**Bifunctional phosphoribosylaminoimidazole carboxylase/phosphoribosylaminoimidazole succinocarboxamide synthetase (Paics) in Mus musculus (entries 1 to 245 of 490)**

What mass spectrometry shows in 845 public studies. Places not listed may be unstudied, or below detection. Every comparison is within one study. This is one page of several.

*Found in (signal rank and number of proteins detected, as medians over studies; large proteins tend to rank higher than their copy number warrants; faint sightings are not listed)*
  nucleus pulposus [#74 of 4300 (1 study)]
  lens fiber cells [#63 of 2300 (1 study)]
  neocortex [#120 of 5100 (1 study)]
  retinal progenitor cells [#120 of 4700 (1 study)]
  lung adenocarcinoma cells [#150 of 5500 (1 study)]
  blood progenitor cells [#210 of 8300 (1 study)]
  gastruloids [#170 of 5000 (1 study)]
  E0771 cells [#200 of 6000 (1 study)]
  posterior presomitic mesoderm [#220 of 7400 (1 study)]
  iKras PDAC cells [#200 of 5100 (1 study)]
  lens [#160 of 3100 (2 studies, 110 to 210)]
  head [#220 of 5800 (1 study)]
  anterior presomitic mesoderm [#260 of 7500 (1 study)]
  embryonic stem cells [#210 of 4900 (26 studies, middle half 150 to 320)]
  somites [#260 of 7500 (1 study)]
  embryo head [#270 of 7400 (1 study)]
  pluripotent stem cells [#260 of 7000 (1 study)]
  preCFU-E bone marrow progenitors [#220 of 4400 (1 study)]
  MutuDC cells [#270 of 6400 (1 study)]
  kidney medullary cells [#230 of 4200 (1 study)]
  Th2 cells [#310 of 7200 (2 studies, 300 to 320)]
  lung tumor-derived cells [#160 of 1800 (1 study)]
  N9 microglia [#300 of 6300 (1 study)]
  preMegE bone marrow progenitors [#250 of 4200 (1 study)]
  cardiac outflow tract [#300 of 6200 (1 study)]
  CGR8 cells [#300 of 6000 (1 study)]
  embryonic cerebral cortex [#310 of 6200 (2 studies, 260 to 350)]
  activated CD4+ T cells [#270 of 4600 (2 studies, 240 to 300)]
  neuroblastoma tumor [#370 of 8200 (2 studies, 280 to 460)]
  CLU177 cells [#280 of 4100 (1 study)]
  cytotoxic T cells [#350 of 6600 (5 studies, 320 to 410)]
  activated B cells [#380 of 7800 (2 studies, 300 to 460)]
  T-cell blasts [#280 of 4100 (1 study)]
  LM3 cells [#330 of 5800 (1 study)]
  leukemia stem cells [#340 of 6100 (2 studies, 300 to 390)]
  spinal cord stem cell cultures [#310 of 4900 (1 study)]
  Hoxb8-FL cells [#230 of 2600 (1 study)]
  fetal liver HSPCs [#280 of 3800 (1 study)]
  neural progenitor cells [#220 of 2400 (3 studies, 68 to 330)]
  MPC3 cells [#230 of 2500 (1 study)]
  lung tumor [#330 of 5000 (2 studies, 210 to 450)]
  spermatocytes [#390 of 7000 (1 study)]
  spinal cord neural stem cells [#350 of 5400 (1 study)]
  B16-F10 cells [#410 of 7400 (1 study)]
  GT1-7 cells [#290 of 3700 (1 study)]
  bone marrow pro/pre-B cells [#310 of 4200 (1 study)]
  hematopoietic progenitor cells [#390 of 6600 (1 study)]
  CT26 cells [#220 of 2100 (1 study)]
  neural stem cells [#290 of 3600 (4 studies, 42 to 320)]
  tail tendon [#240 of 2300 (1 study)]
  NIH-3T3 cells [#320 of 4300 (9 studies, middle half 240 to 390)]
  activated splenocytes [#360 of 5000 (1 study)]
  reticulocytes [#220 of 2000 (1 study)]
  tenocytes [#400 of 6200 (1 study)]
  mIMCD-3 cells [#370 of 5100 (2 studies, 330 to 400)]
  pancreatic epithelial cells [#380 of 5400 (1 study)]
  NSC-34 cells [#420 of 6300 (1 study)]
  embryonic fibroblasts [#370 of 4800 (26 studies, middle half 310 to 590)]
  RAW264.7 cells [#380 of 5100 (4 studies, 280 to 740)]
  Hoxb8 progenitor cells [#380 of 4800 (1 study)]
  pancreatic cancer organoids [#400 of 5100 (1 study)]
  muscle satellite cells [#290 of 2700 (1 study)]
  fibroblasts [#440 of 6400 (2 studies, 260 to 620)]
  MEF cells [#400 of 5100 (1 study)]
  IMG microglial cells [#490 of 7700 (2 studies, 400 to 580)]
  spermatogonia [#430 of 5900 (2 studies, 400 to 460)]
  CD8+ T cells [#450 of 6500 (15 studies, middle half 320 to 540)]
  Th17 cells [#380 of 4600 (2 studies, 310 to 450)]
  bEnd.3 cells [#410 of 5300 (2 studies, 320 to 510)]
  small cell lung cancer cells [#430 of 5700 (1 study)]
  activated T cells [#270 of 2300 (1 study)]
  C2C12 cells [#440 of 6100 (2 studies, 360 to 520)]
  NCU10K cells [#340 of 3600 (1 study)]
  AML cells [#430 of 5600 (1 study)]
  Ba/F3 cells [#400 of 4900 (3 studies, 150 to 410)]
  lung fibroblasts [#490 of 7100 (1 study)]
  LLC cells [#440 of 5500 (1 study)]
  immortalized macrophages [#350 of 3400 (2 studies, 260 to 430)]
  ML-1 cells [#500 of 7000 (1 study)]
  immortalized bone marrow-derived macrophages [#400 of 4400 (5 studies, 380 to 1100)]
  lineage-negative bone marrow cells [#390 of 4000 (1 study)]
  embryo [#460 of 5400 (2 studies, 160 to 760)]
  lymph node T cells [#520 of 7000 (1 study)]
  thymus [#560 of 7800 (3 studies, 420 to 870)]
  reprogrammed hepatocytes [#390 of 3800 (1 study)]
  BMA3.1A7 cells [#480 of 5500 (1 study)]
  muscle [#380 of 3500 (3 studies, 300 to 680)]
  astrocytes [#530 of 6800 (2 studies, 380 to 690)]
  bone marrow monocytes [#420 of 4100 (1 study)]
  skin fibroblasts [#480 of 5400 (1 study)]
  rectus femoris muscle [#340 of 2700 (1 study)]
  cancer-associated fibroblasts [#490 of 5500 (1 study)]
  CD4+ T cells [#540 of 6100 (9 studies, middle half 480 to 680)]
  cortical astrocytes [#430 of 3900 (2 studies, 380 to 480)]
  KPK cells [#420 of 3700 (1 study)]
  pre-B cells [#390 of 3000 (2 studies, 220 to 570)]
  B16 cells [#540 of 5600 (1 study)]
  spinal cord macrophages [#650 of 8400 (1 study)]
  midbrain [#510 of 5100 (1 study)]
  left atrium [#520 of 5300 (2 studies, 520 to 530)]
  induced regulatory T cells [#470 of 3800 (1 study)]
  hepatoma cells [#710 of 8600 (1 study)]
  right atrium [#570 of 5500 (2 studies, 560 to 580)]
  cardiac endothelial cells [#360 of 2100 (1 study)]
  natural killer cells [#550 of 4600 (2 studies, 430 to 670)]
  bone marrow [#550 of 4400 (4 studies, 480 to 1100)]
  kidney tubules [#640 of 6100 (2 studies, 560 to 720)]
  ovary [#680 of 6900 (2 studies, 480 to 890)]
  BV-2 cells [#640 of 6000 (5 studies, 240 to 780)]
  primary myoblasts [#600 of 5000 (2 studies, 290 to 900)]
  cortical neurons (Mus musculus with West Nile virus) [#590 of 4800 (1 study)]
  glomeruli [#850 of 9700 (1 study)]
  left ventricle [#600 of 4700 (6 studies, 380 to 840)]
  naive CD8+ T cells [#600 of 4700 (2 studies, 580 to 620)]
  mast cells [#710 of 6600 (1 study)]
  blastocyst [#560 of 4200 (5 studies, 310 to 590)]
  cortical projection neurons [#340 of 1400 (1 study)]
  AML12 cells [#580 of 4100 (3 studies, 470 to 740)]
  right ventricle [#620 of 4800 (4 studies, 480 to 880)]
  pericytes [#640 of 5000 (1 study)]
  pancreatic cancer cells [#770 of 7100 (1 study)]
  diaphragm [#710 of 6100 (1 study)]
  type II pneumocytes [#370 of 1600 (1 study)]
  calvarial osteoblasts [#640 of 4800 (1 study)]
  LSK hematopoietic stem and progenitor cells [#360 of 1500 (1 study)]
  γδT17 cells [#730 of 6100 (1 study)]
  sciatic nerve [#690 of 5500 (6 studies, 420 to 750)]
  C2C12 myoblasts [#400 of 1700 (1 study)]
  T cells [#680 of 5100 (4 studies, 380 to 860)]
  spleen B cells [#740 of 5900 (2 studies, 700 to 780)]
  Pfa1 embryonic fibroblasts [#420 of 1900 (1 study)]
  kidney [#670 of 4800 (28 studies, middle half 490 to 810)]
  muscle stem cells [#750 of 5900 (2 studies, 340 to 1200)]
  Hepa 1-6 cells [#780 of 6100 (2 studies, 670 to 880)]
  Hoxb8-derived macrophages [#720 of 5100 (2 studies, 620 to 820)]
  spleen T cells [#580 of 3300 (1 study)]
  RAW264.7 cells (Mus musculus with Streptococcus suis) [#540 of 2800 (1 study)]
  inhibitory forebrain neurons [#630 of 3800 (1 study)]
  MC3T3 cells [#220 of 480 (1 study)]
  spleen [#820 of 6300 (12 studies, middle half 390 to 980)]
  alveolar type 2 cells [#650 of 3700 (1 study)]
  MII oocytes [#770 of 5200 (3 studies, 740 to 1200)]
  Pfa1 cells [#680 of 4100 (1 study)]
  Neuro-2a cells [#780 of 5200 (4 studies, 710 to 920)]
  liver endothelial cells [#690 of 4100 (1 study)]
  cortical cultures (Mus musculus with Human alphaherpesvirus 1) [#690 of 4100 (1 study)]
  cardiomyocytes [#460 of 1800 (3 studies, 410 to 690)]
  heart left ventricle [#590 of 2900 (7 studies, 330 to 910)]
  thoracic aorta [#980 of 7900 (1 study)]
  mixed forebrain culture [#640 of 3300 (1 study)]
  peritoneal mast cells [#760 of 4700 (1 study)]
  forearm bone [#890 of 6400 (1 study)]
  calvaria [#760 of 4600 (1 study)]
  peripheral nerve [#620 of 2900 (1 study)]
  morula [#560 of 2400 (4 studies, 410 to 1400)]
  3T3-L1 adipocytes [#620 of 3000 (1 study)]
  corpus callosum [#820 of 5100 (2 studies, 720 to 920)]
  bone marrow-derived macrophages [#750 of 4300 (12 studies, middle half 580 to 920)]
  preosteoclasts [#860 of 5600 (1 study)]
  germinal vesicle oocytes [#710 of 3800 (2 studies, 600 to 820)]
  late 2-cell embryo [#840 of 5200 (2 studies, 660 to 1000)]
  RIL-175 cells [#510 of 1900 (1 study)]
  round spermatids [#920 of 6100 (2 studies, 810 to 1000)]
  blood plasma [#580 of 2400 (1 study)]
  lymph node fibroblastic reticular cells [#620 of 2800 (1 study)]
  hippocampal neurons [#1000 of 7300 (2 studies, 750 to 1300)]
  B cells [#930 of 6000 (3 studies, 720 to 1000)]
  stomach [#1000 of 7700 (3 studies, 660 to 1300)]
  KP-1 cells [#730 of 3600 (1 study)]
  osteoclasts [#720 of 3400 (1 study)]
  femur [#970 of 6200 (1 study)]
  soleus muscle [#830 of 4500 (6 studies, 540 to 1400)]
  gastrocnemius muscle [#680 of 3100 (6 studies, 410 to 1500)]
  prefrontal cortex [#920 of 5600 (4 studies, 560 to 1400)]
  extensor digitorum longus muscle [#720 of 3400 (2 studies, 700 to 740)]
  naive CD4+ T cells [#730 of 3500 (4 studies, 540 to 1000)]
  late 1-cell embryo [#900 of 5200 (2 studies, 650 to 1100)]
  pelvis [#980 of 6100 (1 study)]
  glomerulus [#810 of 4200 (5 studies, 600 to 1500)]
  cortico-hippocampal neurons [#790 of 3800 (1 study)]
  bone marrow neutrophils [#780 of 3700 (4 studies, 370 to 1500)]
  podocytes [#950 of 5500 (2 studies, 610 to 1300)]
  cortical neurons [#900 of 4900 (9 studies, middle half 550 to 1100)]
  granulosa cells [#740 of 3200 (1 study)]
  heart [#760 of 3400 (36 studies, middle half 600 to 900)]
  thalamus [#940 of 5200 (2 studies, 890 to 980)]
  neural retina [#1000 of 6200 (2 studies, 960 to 1100)]
  skeletal muscle [#760 of 3300 (15 studies, middle half 580 to 920)]
  peritoneal macrophages [#1100 of 6800 (1 study)]
  striatum [#960 of 5100 (9 studies, middle half 920 to 1100)]
  cortical cultures [#690 of 2700 (2 studies, 660 to 730)]
  forebrain [#920 of 4700 (2 studies, 710 to 1100)]
  testis [#970 of 5200 (9 studies, middle half 730 to 1200)]
  gonadal white adipocytes [#1200 of 7600 (1 study)]
  mammary tumor cells [#710 of 2800 (2 studies, 500 to 920)]
  macrophages [#1000 of 5500 (2 studies, 590 to 1400)]
  J774A.1 cells [#1100 of 5900 (1 study)]
  MH22a cells [#1100 of 6300 (1 study)]
  brain [#920 of 4400 (46 studies, middle half 770 to 1200)]
  lung [#1000 of 5400 (20 studies, middle half 820 to 1100)]
  olfactory bulb [#840 of 3600 (3 studies, 650 to 1100)]
  cultured microglia [#1200 of 7000 (1 study)]
  bone marrow stromal cells [#390 of 800 (1 study)]
  pancreas [#1200 of 7000 (3 studies, 1000 to 1200)]
  MIN6 cells [#1100 of 5600 (2 studies, 690 to 1400)]
  paw skin [#1200 of 6900 (2 studies, 1100 to 1300)]
  marginal zone B cells [#990 of 4900 (1 study)]
  cornea [#470 of 1100 (1 study)]
  cortical GFP-negative cells [#890 of 3900 (2 studies, 820 to 960)]
  splenic marginal zone B cells [#990 of 4900 (1 study)]
  bone marrow inflammatory monocytes [#1200 of 6700 (1 study)]
  brainstem [#1000 of 5000 (2 studies, 840 to 1200)]
  peritoneal exudate cells [#980 of 4700 (1 study)]
  ventral tegmental area [#820 of 3200 (1 study)]
  liver [#990 of 4800 (91 studies, middle half 800 to 1200)]
  Hoxb8-derived neutrophils [#910 of 3900 (1 study)]
  brain endothelial cells [#960 of 4300 (5 studies, 850 to 1400)]
  primary neurons [#1400 of 9200 (1 study)]
  intestinal organoids [#990 of 4600 (3 studies, 880 to 1400)]
  Y1 cells [#870 of 3400 (1 study)]
  hematopoietic stem cells [#590 of 1500 (3 studies, 290 to 840)]
  8-cell embryo [#660 of 1900 (4 studies, 470 to 760)]
  cochlea [#540 of 1300 (1 study)]
  epididymal white adipose tissue [#1100 of 4800 (5 studies, 810 to 2000)]
  EpH4 cells [#650 of 1800 (1 study)]
  ear dermis [#680 of 2000 (1 study)]
  frontal cortex [#1100 of 5400 (2 studies, 980 to 1300)]
  cerebellum [#930 of 3600 (11 studies, middle half 790 to 1100)]
  primary hepatocytes [#1100 of 4900 (2 studies, 1000 to 1100)]
  bone marrow-derived dendritic cells [#830 of 2900 (2 studies, 780 to 880)]
  spinal cord [#890 of 3300 (5 studies, 720 to 1100)]
  microglia [#1200 of 5600 (10 studies, middle half 870 to 1300)]
  cortex [#910 of 3400 (4 studies, 730 to 1000)]
  back skin [#950 of 3600 (1 study)]
  tibialis anterior muscle [#710 of 2000 (3 studies, 630 to 1000)]
  bone marrow-derived dendritic cells (Mus musculus with Murine coronavirus) [#810 of 2600 (1 study)]
  kidney cortex [#670 of 1700 (2 studies, 600 to 740)]
  cerebral cortex [#1100 of 4500 (15 studies, middle half 710 to 1300)]
  intestinal crypts [#1000 of 4100 (1 study)]
  4-cell embryo [#680 of 1700 (4 studies, 590 to 860)]
  large intestine [#1400 of 7300 (1 study)]
  forepaw [#980 of 3500 (1 study)]
  dorsal root ganglion [#1500 of 7900 (3 studies, 1000 to 1500)]
  colon (Mus musculus with Citrobacter rodentium) [#1200 of 4700 (1 study)]
  blood basophils [#1000 of 3700 (1 study)]